TG 18:0_18:1_20:3

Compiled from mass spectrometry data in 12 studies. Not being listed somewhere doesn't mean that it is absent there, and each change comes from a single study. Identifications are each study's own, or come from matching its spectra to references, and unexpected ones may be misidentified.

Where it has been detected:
basal ganglia (Mus musculus) | 2 studies
cerebellum (Mus musculus) | 2 studies
cerebral cortex (Mus musculus) | 2 studies
hippocampus (Mus musculus) | 2 studies
hypothalamus (Mus musculus) | 2 studies
medulla (Mus musculus) | 2 studies
midbrain (Mus musculus) | 2 studies
olfactory bulb (Mus musculus) | 2 studies
pons (Mus musculus) | 2 studies
thalamus (Mus musculus) | 2 studies
right ventricle (Ovis aries) | 2 studies
whole organism (Caenorhabditis elegans) | 1 study
Abram cells (Canis lupus familiaris) | 1 study
Angus cells (Canis lupus familiaris) | 1 study
C2 cells (Canis lupus familiaris) | 1 study
CML6M cells (Canis lupus familiaris) | 1 study
CMT12 cells (Canis lupus familiaris) | 1 study
CMT27 cells (Canis lupus familiaris) | 1 study
D17 cells (Canis lupus familiaris) | 1 study
Den-HSA cells (Canis lupus familiaris) | 1 study
Gracie cells (Canis lupus familiaris) | 1 study
Jones cells (Canis lupus familiaris) | 1 study
Moresco cells (Canis lupus familiaris) | 1 study
OSA8 cells (Canis lupus familiaris) | 1 study
Yamane cells (Canis lupus familiaris) | 1 study
head (Drosophila melanogaster) | 1 study
HEK293 cells (Homo sapiens) | 1 study
blood serum (Homo sapiens) | 1 study
blood plasma (Homo sapiens) | 1 study
testis (Mus musculus) | 1 study
bone marrow myeloid cells (Mus musculus) | 1 study
bone marrow-derived macrophages (Mus musculus) | 1 study

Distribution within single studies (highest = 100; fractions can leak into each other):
Mus musculus: hypothalamus 100, olfactory bulb 90, medulla 73, hippocampus 62, down to thalamus 24

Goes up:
LPS plus IFNγ vs untreated, in bone marrow-derived macrophages from mice: 8.5x (n=4)
day 12 vs day 2 of adulthood, control RNAi, in whole Caenorhabditis elegans worms fed RNAi bacteria: 3.4x (n=5)

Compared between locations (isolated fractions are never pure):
hippocampus vs cerebral cortex, in brain regions of 92-week-old wild-type C57BL/6N mice: 2.2x higher (n=16)
olfactory bulb vs cerebral cortex, in brain regions of 92-week-old wild-type C57BL/6N mice: 2.8x higher (n=15)